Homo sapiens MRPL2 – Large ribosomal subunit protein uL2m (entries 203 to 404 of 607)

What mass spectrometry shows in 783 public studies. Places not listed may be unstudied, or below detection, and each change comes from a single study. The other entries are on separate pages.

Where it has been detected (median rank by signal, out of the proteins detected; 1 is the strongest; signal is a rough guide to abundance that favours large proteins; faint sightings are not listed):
- tumor | no. 2700 of 6200 (1 study)
- peripheral blood leukemia cells | no. 2600 of 5600 (3 studies, 2500 to 3100)
- AGS cells | no. 2500 of 5300 (3 studies, 2400 to 2700)
- A549 cells (Homo sapiens with Influenza B virus) | no. 2500 of 5300 (1 study)
- SW480 cells | no. 2900 of 6900 (7 studies, 1700 to 3400)
- JHOC-5 cells | no. 2800 of 6900 (2 studies, 2500 to 3200)
- lentoid bodies | no. 3200 of 8700 (1 study)
- SCC-25 cells | no. 2000 of 3300 (1 study)
- A549-ACE2 cells | no. 2500 of 5400 (2 studies, 2400 to 2700)
- skin fibroblasts | no. 2600 of 5700 (3 studies, 1400 to 4400)
- esophagus | no. 2700 of 5900 (2 studies, 2200 to 3100)
- diffuse intrinsic pontine glioma cells | no. 2000 of 3300 (1 study)
- iPSC-derived astrocytes (Homo sapiens with JC polyomavirus) | no. 3000 of 7600 (1 study)
- leukemic stem/progenitor cells | no. 3100 of 7800 (1 study)
- H1299 cells | no. 3000 of 7300 (3 studies, 1900 to 4000)
- hepatocytes | no. 2300 of 4300 (2 studies, 2100 to 2500)
- astrocytes | no. 2400 of 4800 (2 studies, 2100 to 2700)
- HAP1 cells | no. 2900 of 7100 (9 studies, middle half 2500 to 3600)
- kidney organoids | no. 2300 of 4200 (1 study)
- WI-38 cells | no. 1800 of 2500 (1 study)
- intracellular in epithelial cells (Pseudomonas aeruginosa with Homo sapiens) | no. 2300 of 4200 (1 study)
- anterior lens capsule | no. 2600 of 5500 (1 study)
- heart | no. 2100 of 3500 (2 studies, 1900 to 2300)
- THP-1 cells (Homo sapiens with Semliki Forest virus) | no. 2500 of 4900 (1 study)
- RPE1 cells | no. 2400 of 4600 (3 studies, 1800 to 3400)
- Caco-2 cells | no. 2700 of 5900 (2 studies, 1800 to 3600)
- skin organoid epidermis | no. 3000 of 7100 (1 study)
- cervical squamous cell carcinoma cells | no. 2800 of 6300 (1 study)
- trophectoderm-like cells | no. 3300 of 8600 (1 study)
- OECM-1 cells | no. 2900 of 6700 (1 study)
- RC-K8 cells | no. 3200 of 7800 (1 study)
- Caco-2 cells (Homo sapiens with Severe acute respiratory syndrome coronavirus 2) | no. 2500 of 5100 (4 studies, 2000 to 3600)
- neuroepithelial stem cells | no. 2000 of 3200 (1 study)
- A549-hACE2 cells | no. 2900 of 6700 (1 study)
- keratinocytes | no. 2300 of 4200 (4 studies, 1500 to 2600)
- RKO cells | no. 2900 of 6500 (6 studies, 2100 to 4600)
- H441 cells | no. 3100 of 7600 (3 studies, 1100 to 3300)
- SK-N-SH cells | no. 2100 of 3300 (1 study)
- MV4-11 cells | no. 3000 of 6700 (5 studies, 1700 to 4300)
- SK-N-SH cells (Homo sapiens with Japanese encephalitis virus) | no. 2000 of 3200 (1 study)
- A673 cells | no. 2800 of 5900 (2 studies, 1900 to 3600)
- OE19 cells | no. 2100 of 3200 (1 study)
- osteoblasts | no. 3000 of 7100 (1 study)
- embryoid bodies | no. 3100 of 7200 (1 study)
- colon | no. 2400 of 4400 (3 studies, 2000 to 2600)
- SCC13 cells | no. 2400 of 4400 (1 study)
- iPSC-derived podocytes | no. 2100 of 3400 (1 study)
- Huh7 cells (Homo sapiens with MERS coronavirus) | no. 3000 of 6900 (1 study)
- Ramos cells | no. 2700 of 5500 (4 studies, 1500 to 3200)
- KURAMOCHI cells | no. 2600 of 5100 (1 study)
- myotubes | no. 2200 of 3700 (2 studies, 1300 to 3100)
- brain microvascular endothelial cells | no. 2500 of 4900 (5 studies, 2400 to 2600)
- induced pluripotent stem cells | no. 3200 of 7800 (13 studies, middle half 2000 to 3400)
- pancreas | no. 2900 of 6200 (1 study)
- umbilical vein endothelial cells | no. 2800 of 5900 (3 studies, 2600 to 3500)
- U2OS cells | no. 2800 of 5800 (12 studies, middle half 2000 to 3200)
- A549-hACE2 cells (Homo sapiens with Severe acute respiratory syndrome coronavirus 2) | no. 3000 of 6700 (1 study)
- 22Rv1 cells | no. 2800 of 5600 (6 studies, 2000 to 3300)
- VCaP cells | no. 2900 of 6300 (2 studies, 2300 to 3600)
- PLB-985 cells | no. 2800 of 5900 (1 study)
- prostate cancer organoids | no. 3100 of 7100 (1 study)
- SK-N-SH cells (Homo sapiens with West Nile virus) | no. 2100 of 3200 (1 study)
- ovarian clear cell carcinoma cells | no. 2900 of 6100 (1 study)
- luminal progenitor cells | no. 2800 of 5800 (1 study)
- peripheral blood AML blasts | no. 2800 of 5500 (1 study)
- astrocytes (Homo sapiens with Human immunodeficiency virus 1 with Severe acute respiratory syndrome coronavirus 2) | no. 2800 of 5600 (1 study)
- BEAS-2B cells | no. 2700 of 5100 (2 studies, 1400 to 3900)
- hESC-derived organoids | no. 3200 of 7200 (1 study)
- pancreatic neuroendocrine neoplasm | no. 3100 of 7000 (1 study)
- A549 cells | no. 3000 of 6500 (23 studies, middle half 2500 to 3500)
- SK-N-BE(2) cells (Homo sapiens with Human alphaherpesvirus 3) | no. 2800 of 5600 (1 study)
- prefrontal cortex | no. 3500 of 8500 (1 study)
- HUVEC-CS cells | no. 2900 of 5900 (1 study)
- dermal lymphatic endothelial cells | no. 2600 of 4600 (1 study)
- MCF-7 cells | no. 3000 of 6400 (17 studies, middle half 2500 to 3800)
- enteroids | no. 3000 of 6300 (1 study)
- MEG-01 cells | no. 3200 of 7300 (2 studies, 3100 to 3400)
- SaOS-2 cells | no. 2800 of 5400 (2 studies, 1600 to 4000)
- microglia | no. 3200 of 7200 (1 study)
- KYSE-270 cells | no. 3400 of 8300 (1 study)
- A431/CCKBR cells | no. 2200 of 3500 (1 study)
- liver sinusoidal endothelial cells | no. 3100 of 6800 (1 study)
- LX-2 cells | no. 3200 of 7300 (2 studies, 2200 to 4300)
- HaCaT cells (Homo sapiens with Human alphaherpesvirus 1) | no. 2900 of 5800 (1 study)
- H9 embryonic stem cells | no. 2600 of 4600 (1 study)
- HSMM-C3 cells | no. 2400 of 4100 (1 study)
- induced neurons | no. 3300 of 7600 (3 studies, 1700 to 4400)
- brainstem organoids | no. 2100 of 3000 (1 study)
- HK-2 cells (Homo sapiens with Severe acute respiratory syndrome coronavirus 2) | no. 2500 of 4300 (1 study)
- HMC3 cells | no. 3400 of 8100 (2 studies, 3300 to 3500)
- Ishikawa cells | no. 2800 of 5400 (2 studies, 2200 to 3400)
- iPSC-derived cardiac cells | no. 3200 of 6800 (1 study)
- AMO-1 cells | no. 2800 of 5300 (1 study)
- left atrium | no. 2800 of 5300 (1 study)
- iPSC-derived neurons | no. 3300 of 7500 (4 studies, 3100 to 4700)
- JeKo-1 cells | no. 2900 of 5500 (1 study)
- EOL-1 cells | no. 3000 of 5900 (1 study)
- CaOV3 cells | no. 2700 of 5000 (1 study)
- SIG-M5 cells | no. 3000 of 5800 (1 study)
- colon organoids | no. 3300 of 7500 (1 study)
- SNU-423 cells | no. 3100 of 6600 (1 study)
- AML cells | no. 3000 of 6000 (3 studies, 1900 to 4100)
- ChiPS4 cells | no. 2400 of 3900 (1 study)
- NIH:OVCAR-3 cells | no. 2700 of 4900 (1 study)
- transplanted colon organoids | no. 3200 of 6700 (1 study)
- DKFZ-BT40 cells | no. 2900 of 5600 (1 study)
- myocardium | no. 3000 of 6000 (1 study)
- N/TERT keratinocytes | no. 2700 of 4700 (1 study)
- monocyte-derived macrophages | no. 3000 of 5900 (3 studies, 2100 to 3400)
- intermediate monocytes | no. 2500 of 4100 (1 study)
- hepatic stellate cells | no. 3200 of 6400 (1 study)
- iPSC-derived cardiomyocyte differentiation culture | no. 2600 of 4400 (1 study)
- kidney tubulointerstitium | no. 3300 of 6800 (1 study)
- A1847 cells | no. 2600 of 4400 (1 study)
- HEK293 Flp-In cells | no. 3600 of 8400 (1 study)
- CD4+ T cells | no. 3500 of 7700 (2 studies, 1600 to 5400)
- SU.86.86 cells | no. 3500 of 7900 (1 study)
- 1BR3-hTERT cells | no. 3400 of 7400 (1 study)
- HFFF-TERT fibroblasts (Homo sapiens with human cytomegalovirus) | no. 3400 of 7300 (1 study)
- bone marrow plasma cells | no. 2800 of 4900 (2 studies, 2400 to 3200)
- TT cells | no. 3600 of 8100 (1 study)
- CD4+ CAR-T cells | no. 2900 of 5100 (1 study)
- lung tumor | no. 3300 of 6600 (3 studies, 2200 to 3900)
- SD-1 cells | no. 3000 of 5700 (1 study)
- kidney endothelial cells | no. 3700 of 8500 (1 study)
- LP-1 cells | no. 3600 of 8100 (1 study)
- WaGa cells (Homo sapiens with Merkel cell polyomavirus) | no. 2600 of 4200 (1 study)
- ES-2 cells | no. 2800 of 4800 (1 study)
- A549 cells (Homo sapiens with Severe acute respiratory syndrome coronavirus 2) | no. 3100 of 6000 (2 studies, 2800 to 3500)
- OE33 cells | no. 3000 of 5500 (1 study)
- MM6 cells | no. 3100 of 5900 (1 study)
- THP-1 macrophages | no. 3000 of 5500 (6 studies, 2300 to 3900)
- mesenchymal stem cells | no. 3200 of 6300 (3 studies, 1800 to 3700)
- tonsil | no. 2900 of 5000 (1 study)
- perirhinal cortex | no. 2900 of 4900 (1 study)
- SKOV3-IP1 cells | no. 3200 of 6300 (1 study)
- HFFF-TERT fibroblasts | no. 3400 of 6900 (2 studies, 3200 to 3600)
- CD34+ bone marrow cells | no. 2600 of 4100 (1 study)
- astrocytes (Homo sapiens with Severe acute respiratory syndrome coronavirus 2) | no. 3100 of 5600 (1 study)
- T cells | no. 2800 of 4800 (4 studies, 2200 to 3400)
- JJN-3 cells | no. 3800 of 8400 (1 study)
- lung endothelial cells | no. 3800 of 8500 (1 study)
- ME-1 cells | no. 3100 of 5800 (1 study)
- interventricular septum | no. 3000 of 5400 (1 study)
- iPSC-derived myoblasts | no. 3100 of 5700 (1 study)
- HFFF-TERT fibroblasts (Homo sapiens with Vaccinia virus) | no. 3400 of 6900 (2 studies, 3300 to 3600)
- SK-MEL-2 cells | no. 3400 of 6600 (1 study)
- DKFZ-BT66 cells | no. 3100 of 5700 (1 study)
- cerebral organoids | no. 3400 of 6800 (4 studies, 2900 to 3900)
- cardiac fibroblasts | no. 2600 of 3900 (1 study)
- OPM-2 cells | no. 3700 of 8100 (1 study)
- kidney | no. 3100 of 5400 (2 studies, 2600 to 3500)
- LGG275 astrocytoma cells | no. 3000 of 5300 (1 study)
- Burkitt lymphoma tumor | no. 2900 of 4900 (1 study)
- PC-3 cells | no. 3500 of 7200 (6 studies, 2200 to 4700)
- liver | no. 3100 of 5400 (6 studies, 2200 to 4800)
- U1 cells (Homo sapiens with Human immunodeficiency virus 1) | no. 3400 of 6400 (1 study)
- pluripotent stem cells | no. 3200 of 5600 (1 study)
- DU145 cells | no. 3300 of 6200 (2 studies, 3200 to 3500)
- thyroid gland | no. 2700 of 4100 (2 studies)
- colorectal tumor | no. 3800 of 8000 (2 studies, 3500 to 4100)
- ERα-CALUX cells | no. 2900 of 4700 (1 study)
- neural progenitor cells | no. 3600 of 7300 (3 studies, 2900 to 3800)
- iPSC-derived microglia | no. 3500 of 6700 (2 studies, 3000 to 4000)
- HFF-1 cells | no. 3100 of 5400 (3 studies, 2600 to 3500)
- HPAF-II cells | no. 3000 of 4900 (1 study)
- NB4 cells | no. 3300 of 6000 (1 study)
- GP2d cells | no. 3400 of 6200 (1 study)
- HBEC3-KT cells | no. 2900 of 4600 (1 study)
- SKM-1 cells | no. 3300 of 6000 (1 study)
- blood outgrowth endothelial cells | no. 3900 of 8300 (1 study)
- brain endothelial cells | no. 4000 of 8500 (1 study)
- OCI-AML5 cells | no. 3300 of 5900 (1 study)
- skin | no. 3100 of 5000 (2 studies, 2500 to 3600)
- CD4+CCR6+ T cells | no. 3000 of 5000 (1 study)
- telencephalic organoids | no. 3300 of 5900 (1 study)
- ARPE-19 cells | no. 3500 of 6600 (2 studies, 3400 to 3600)
- RS4;11 cells | no. 3300 of 5800 (1 study)
- naive pluripotent stem cells | no. 2800 of 4300 (1 study)
- Mono-Mac-6 cells | no. 3400 of 6000 (1 study)
- ML-2 cells | no. 3300 of 5800 (1 study)
- U937 cells | no. 3300 of 5800 (5 studies, 1700 to 3500)
- liver endothelial cells | no. 4000 of 8400 (1 study)
- pancreatic stellate cells | no. 2800 of 4200 (1 study)
- LPS141 cells | no. 3600 of 6600 (1 study)
- KM12 cells | no. 3600 of 6700 (1 study)
- patient-derived glioblastoma cells | no. 2800 of 4100 (1 study)
- A549 cells (Homo sapiens with Simian adenovirus Y25 with Severe acute respiratory syndrome coronavirus 2) | no. 3500 of 6400 (1 study)
- peripheral blood leukocytes | no. 2800 of 4100 (1 study)
- HEL92.1.7 cells | no. 3400 of 5800 (1 study)
- retinal pigment epithelium | no. 3800 of 7100 (1 study)
- skin tumor | no. 3600 of 6500 (1 study)
- THP-1 macrophages (Homo sapiens with Vaccinia virus) | no. 3800 of 7200 (1 study)
- bronchial epithelial cells | no. 3300 of 5500 (1 study)
- dermal fibroblasts | no. 3600 of 6400 (3 studies, 3300 to 5400)
- pancreatic islets | no. 3700 of 6900 (1 study)
- pleura | no. 3300 of 5500 (1 study)
- aortic endothelial cells | no. 4200 of 8600 (1 study)
- SET-2 cells | no. 3400 of 5900 (1 study)
- iPSC-derived neuronal cells | no. 3900 of 7600 (1 study)
- AC16 cells | no. 3600 of 6500 (2 studies, 2900 to 4300)
- Capan-2 cells | no. 3200 of 4900 (1 study)